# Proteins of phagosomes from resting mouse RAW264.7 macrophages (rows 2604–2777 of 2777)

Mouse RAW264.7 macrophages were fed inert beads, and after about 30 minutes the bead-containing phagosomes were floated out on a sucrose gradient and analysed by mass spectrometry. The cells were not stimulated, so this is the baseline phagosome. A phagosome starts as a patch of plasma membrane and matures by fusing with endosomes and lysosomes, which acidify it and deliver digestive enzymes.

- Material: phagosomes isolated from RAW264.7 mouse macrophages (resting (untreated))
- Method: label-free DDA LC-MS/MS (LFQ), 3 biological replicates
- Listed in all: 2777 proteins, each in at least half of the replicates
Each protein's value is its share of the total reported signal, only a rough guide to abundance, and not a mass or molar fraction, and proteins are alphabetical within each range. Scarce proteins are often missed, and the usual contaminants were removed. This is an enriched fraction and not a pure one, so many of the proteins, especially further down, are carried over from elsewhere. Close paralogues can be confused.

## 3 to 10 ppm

| gene | description | usual location |
| --- | --- | --- |
| Abr | Active breakpoint cluster region-related protein | cell projection and dendritic spine |
| Agk | Acylglycerol kinase, mitochondrial | mitochondrion |
| Ankrd54 | Ankyrin repeat domain-containing protein 54 | nucleus and cytoplasm |
| Anp32b | Acidic leucine-rich nuclear phosphoprotein 32 family member B | nucleus |
| Ap3s2 | AP-3 complex subunit sigma-2 | Golgi and cytoplasmic vesicle membrane |
| Arnt | Aryl hydrocarbon receptor nuclear translocator | nucleus |
| Ascc3 | Activating signal cointegrator 1 complex subunit 3 | nucleus and cytoplasm |
| Atad2 | ATPase family AAA domain-containing protein 2 | nucleus |
| Atf6b | Cyclic AMP-dependent transcription factor ATF-6 beta | endoplasmic reticulum and nucleus |
| Atp13a3 | Polyamine-transporting ATPase 13A3 | recycling endosome membrane and early endosome membrane |
| Baz1a | Bromodomain adjacent to zinc finger domain protein 1A | nucleus |
| Bnip1 | Vesicle transport protein SEC20 | endoplasmic reticulum and mitochondrion |
| Carm1 | Histone-arginine methyltransferase CARM1 | nucleus and cytoplasm |
| Ccdc88a | Girdin | cell membrane and cytoplasm |
| Cchcr1 | Coiled-coil alpha-helical rod protein 1 | cytoplasm and nucleus |
| Ccnt1 | Cyclin-T1 | nucleus |
| Cebpb | CCAAT/enhancer-binding protein beta | nucleus and cytoplasm |
| Cebpz | CCAAT/enhancer-binding protein zeta | nucleus |
| Cep128 | Centrosomal protein of 128 kDa | cytoplasm and cytoskeleton |
| Cep43 | Centrosomal protein 43 | cytoplasm and cytoskeleton |
| Cers6 | Ceramide synthase 6 | endoplasmic reticulum |
| Cfap418 | Cilia- and flagella-associated protein 418 | cytoplasm and photoreceptor inner segment |
| Cit | Citron Rho-interacting kinase | cytoplasm |
| Clcn4 | H(+)/Cl(-) exchange transporter 4 | early endosome membrane and late endosome membrane |
| Clip2 | CAP-Gly domain-containing linker protein 2 | cytoplasm and cytoskeleton |
| Clspn | Claspin | nucleus |
| Cnn2 | Calponin-2 |  |
| Cnnm3 | Metal transporter CNNM3 | cell membrane |
| Cntrob | Centrobin | cytoplasm and cytoskeleton |
| Cpsf2 | Cleavage and polyadenylation specificity factor subunit 2 | nucleus |
| Cybc1 | Cytochrome b-245 chaperone 1 | endoplasmic reticulum |
| Dctn2 | Dynactin subunit 2 | cytoplasm and cytoskeleton |
| Ddx52 | Probable ATP-dependent RNA helicase DDX52 | nucleus and nucleolus |
| Dhfr | Dihydrofolate reductase | mitochondrion and cytoplasm |
| Dhx33 | ATP-dependent RNA helicase DHX33 | nucleus and nucleolus |
| Dnajb12 | DnaJ homolog subfamily B member 12 | endoplasmic reticulum and nucleus |
| Dnase1l3 | Deoxyribonuclease gamma | nucleus and endoplasmic reticulum |
| Eef1e1 | Eukaryotic translation elongation factor 1 epsilon-1 | cytoplasm and nucleus |
| Eefsec | Selenocysteine-specific elongation factor | cytoplasm and nucleus |
| Ehd3 | EH domain-containing protein 3 | recycling endosome membrane and cell membrane |
| Ehmt1 | Histone-lysine N-methyltransferase EHMT1 | nucleus and chromosome |
| Eif5 | Eukaryotic translation initiation factor 5 | cytoplasm |
| Exoc4 | Exocyst complex component 4 | midbody and midbody ring |
| Exosc10 | Exosome complex component 10 | cytoplasm and nucleus |
| Fblim1 | Filamin-binding LIM protein 1 | cell junction and focal adhesion |
| Fcgr4 | Low affinity immunoglobulin gamma Fc region receptor III-A | cell membrane |
| Foxj3 | Forkhead box protein J3 | nucleus |
| Fuca1 | Tissue alpha-L-fucosidase | lysosome |
| Fzr1 | Fizzy-related protein homolog |  |
| Gemin5 | Gem-associated protein 5 | nucleus and nucleoplasm |
| Gfpt1 | Glutamine--fructose-6-phosphate aminotransferase [isomerizing] 1 |  |
| Gk | Glycerol kinase | mitochondrion and nucleus |
| Glipr2 | Golgi-associated plant pathogenesis-related protein 1 | Golgi |
| Gmnn | Geminin | cytoplasm and nucleus |
| Gpat4 | Glycerol-3-phosphate acyltransferase 4 | endoplasmic reticulum |
| Gps1 | COP9 signalosome complex subunit 1 | cytoplasm and nucleus |
| Gpsm3 | G-protein-signaling modulator 3 | cytoplasm |
| Hccs | Holocytochrome c-type synthase | mitochondrion and membrane |
| Helz2 | 3'-5' exoribonuclease HELZ2 | cytoplasm |
| Hibadh | 3-hydroxyisobutyrate dehydrogenase, mitochondrial | mitochondrion |
| Hsd17b8 | (3R)-3-hydroxyacyl-CoA dehydrogenase | mitochondrion |
| Hspbp1 | Hsp70-binding protein 1 |  |
| Htra1 | Serine protease HTRA1 | cell membrane and secreted |
| Htra2 | Serine protease HTRA2, mitochondrial | mitochondrion |
| Hycc1 | Hyccin | cytoplasm and cytosol |
| Ikbkb | Inhibitor of nuclear factor kappa-B kinase subunit beta | cytoplasm and nucleus |
| Ikzf1 | DNA-binding protein Ikaros | nucleus and cytoplasm |
| Kiaa2013 | Uncharacterized protein KIAA2013 | membrane |
| Laptm5 | Lysosomal-associated transmembrane protein 5 | lysosome |
| Lemd3 | Inner nuclear membrane protein Man1 | nucleus |
| Lipe | Hormone-sensitive lipase | cell membrane and membrane |
| Lnpk | Endoplasmic reticulum junction formation protein lunapark | endoplasmic reticulum |
| Lrch1 | Leucine-rich repeat and calponin homology domain-containing protein 1 | cytoplasm |
| Lrch3 | DISP complex protein LRCH3 | cytoplasm |
| Lrrfip1/Lrrfip2 | Leucine-rich repeat flightless-interacting protein 1 | nucleus and cytoplasm |
| LRWD1 | Leucine-rich repeat and WD repeat-containing protein 1 | nucleus and chromosome |
| Mapre1 | Microtubule-associated protein RP/EB family member 1 | cytoplasm and cytoskeleton |
| Marchf7 | E3 ubiquitin-protein ligase MARCHF7 | cytoplasm |
| Mcm2 | DNA replication licensing factor MCM2 | nucleus and chromosome |
| Med12 | Mediator of RNA polymerase II transcription subunit 12 | nucleus |
| Mon1a | Vacuolar fusion protein MON1 homolog A |  |
| Mrps18b | Small ribosomal subunit protein mS40 | mitochondrion |
| Mrps6 | Small ribosomal subunit protein bS6m | mitochondrion |
| Mydgf | Myeloid-derived growth factor | secreted and endoplasmic reticulum |
| Nbn | Nibrin | nucleus and chromosome |
| Ndel1 | Nuclear distribution protein nudE-like 1 | cytoplasm and cytoskeleton |
| Nos2 | Nitric oxide synthase, inducible | cytoplasm and cytosol |
| Npc2 | NPC intracellular cholesterol transporter 2 | secreted and endoplasmic reticulum |
| Orc2 | Origin recognition complex subunit 2 | nucleus |
| Orc5 | Origin recognition complex subunit 5 | nucleus and chromosome |
| Oxsr1 | Serine/threonine-protein kinase OSR1 | cytoplasm |
| Pccb | Propionyl-CoA carboxylase beta chain, mitochondrial | mitochondrion |
| Pcyox1 | Prenylcysteine oxidase 1 | lysosome |
| Pcyt1b/Pcyt1a | Choline-phosphate cytidylyltransferase B | endoplasmic reticulum and cytoplasm |
| Pdcd5 | Programmed cell death protein 5 |  |
| Pfdn1 | Prefoldin subunit 1 |  |
| Pip5k1a | Phosphatidylinositol 4-phosphate 5-kinase type-1 alpha | cell membrane and cytoplasm |
| Plscr1 | Phospholipid scramblase 1 | cell membrane and nucleus |
| Ppil4 | Peptidyl-prolyl cis-trans isomerase-like 4 | nucleus |
| Ppp2r2a | Serine/threonine-protein phosphatase 2A 55 kDa regulatory subunit B alpha isoform |  |
| Ppp6c | Serine/threonine-protein phosphatase 6 catalytic subunit | mitochondrion and cytoplasm |
| Prkch | Protein kinase C eta type | cytoplasm |
| Prpf3 | U4/U6 small nuclear ribonucleoprotein Prp3 | nucleus |
| Prps1 | Ribose-phosphate pyrophosphokinase 1 |  |
| Psma2 | Proteasome subunit alpha type-2 | cytoplasm and nucleus |
| Ptrh2 | Peptidyl-tRNA hydrolase 2, mitochondrial | mitochondrion |
| Pwp2 | Periodic tryptophan protein 2 homolog | nucleus and nucleolus |
| Pygb/Pygm/Pygl | Glycogen phosphorylase, brain form |  |
| Rab33b/Rab33a | Ras-related protein Rab-33B | Golgi and preautophagosomal structure membrane |
| Rab43 | Ras-related protein Rab-43 | cytoplasmic vesicle and phagosome |
| Rbm19 | Probable RNA-binding protein 19 | nucleus and nucleolus |
| Rbm28 | RNA-binding protein 28 | nucleus and nucleolus |
| Rgl1 | Ral guanine nucleotide dissociation stimulator-like 1 |  |
| Rigi | Antiviral innate immune response receptor RIG-I | cytoplasm and cell projection |
| Rpap1 | RNA polymerase II-associated protein 1 | nucleus |
| Rps24 | Small ribosomal subunit protein eS24 | cytoplasm and nucleus |
| Sap130 | Histone deacetylase complex subunit SAP130 | nucleus |
| Sapcd2 | Suppressor APC domain-containing protein 2 | cytoplasm and nucleus |
| Sart1 | U4/U6.U5 tri-snRNP-associated protein 1 | nucleus |
| Sbno1/Sbno2 | Protein strawberry notch homolog 1 | nucleus |
| Sgpp1 | Sphingosine-1-phosphate phosphatase 1 | endoplasmic reticulum and cell membrane |
| Sirt7 | NAD-dependent protein deacetylase sirtuin-7 | nucleus and nucleolus |
| Slc20a1 | Sodium-dependent phosphate transporter 1 | cell membrane |
| Slc7a8 | Large neutral amino acids transporter small subunit 2 | cell membrane and basolateral cell membrane |
| Smap | Small acidic protein |  |
| Sms | Spermine synthase |  |
| Sorbs1 | Sorbin and SH3 domain-containing protein 1 | cell junction and adherens junction |
| Sp1 | Transcription factor Sp1 | nucleus and cytoplasm |
| Spg11 | Spatacsin | cytoplasm and cytosol |
| Srsf4 | Serine/arginine-rich splicing factor 4 | nucleus |
| Stat3 | Signal transducer and activator of transcription 3 | cytoplasm and nucleus |
| Supt5h | Transcription elongation factor SPT5 | nucleus |
| Tanc1 | Protein TANC1 | postsynaptic density |
| Tbcc | Tubulin-specific chaperone C | cytoplasm |
| Timm13 | Mitochondrial import inner membrane translocase subunit Tim13 | mitochondrion |
| Tnip1 | TNFAIP3-interacting protein 1 | cytoplasm and nucleus |
| Triobp | TRIO and F-actin-binding protein | nucleus and cytoplasm |
| Tubgcp2 | Gamma-tubulin complex component 2 | cytoplasm and cytoskeleton |
| Uba5 | Ubiquitin-like modifier-activating enzyme 5 | cytoplasm and nucleus |
| Ube2g2 | Ubiquitin-conjugating enzyme E2 G2 | endoplasmic reticulum and lipid droplet |
| Ube2l3 | Ubiquitin-conjugating enzyme E2 L3 | nucleus and cytoplasm |
| Ugdh | UDP-glucose 6-dehydrogenase |  |
| Unc45a | Protein unc-45 homolog A | cytoplasm and perinuclear region |
| Ush2A | Usherin | cell projection and stereocilium membrane |
| Usp19 | Ubiquitin carboxyl-terminal hydrolase 19 | endoplasmic reticulum |
| Utp14a | U3 small nucleolar RNA-associated protein 14 homolog A | nucleus and nucleolus |
| Utp20 | Small subunit processome component 20 homolog | nucleus and nucleolus |
| Wdr45b | WD repeat domain phosphoinositide-interacting protein 3 | preautophagosomal structure and lysosome |
| Wdr76 | WD repeat-containing protein 76 |  |
| Xpnpep1 | Xaa-Pro aminopeptidase 1 | cytoplasm and cytosol |
| Xpo5 | Exportin-5 | nucleus and cytoplasm |
| Xrcc1 | DNA repair protein XRCC1 | nucleus and chromosome |
| Yif1b | Protein YIF1B | endoplasmic reticulum and Golgi |
| Zc3h4 | Zinc finger CCCH domain-containing protein 4 | chromosome |
| Zfr | Zinc finger RNA-binding protein | nucleus and cytoplasm |
| Zmat2 | Zinc finger matrin-type protein 2 | nucleus |

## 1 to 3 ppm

| symbol | name | usual location |
| --- | --- | --- |
| Bud31 | Protein BUD31 homolog | nucleus |
| Cnot4 | CCR4-NOT transcription complex subunit 4 | cytoplasm and nucleus |
| Csnk2b | Casein kinase II subunit beta | nucleus |
| Eurl | Protein EURL homolog |  |
| Irf2bpl | Probable E3 ubiquitin-protein ligase IRF2BPL | nucleus |
| Kif14 | Kinesin-like protein KIF14 | nucleus and cytoplasm |
| Micall1 | MICAL-like protein 1 | recycling endosome membrane and late endosome membrane |
| Ndufa5 | NADH dehydrogenase [ubiquinone] 1 alpha subcomplex subunit 5 | mitochondrion |
| Nipbl | Nipped-B-like protein | nucleus and chromosome |
| Rbm15 | RNA-binding protein 15 | nucleus and nucleoplasm |
| Rbm47 | RNA-binding protein 47 | nucleus and cytoplasm |
| Rbm5 | RNA-binding protein 5 | nucleus |
| Sash1 | SAM and SH3 domain-containing protein 1 | cytoplasm |
| Srp9 | Signal recognition particle 9 kDa protein | cytoplasm |
| Stx11 | Syntaxin-11 | membrane and Golgi |
| Usp1 | Ubiquitin carboxyl-terminal hydrolase 1 | nucleus |
| Vps53 | Vacuolar protein sorting-associated protein 53 homolog | Golgi and endosome membrane |

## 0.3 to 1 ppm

| symbol | name | usual location |
| --- | --- | --- |
| Sipa1 | Signal-induced proliferation-associated protein 1 | nucleus and cytoplasm |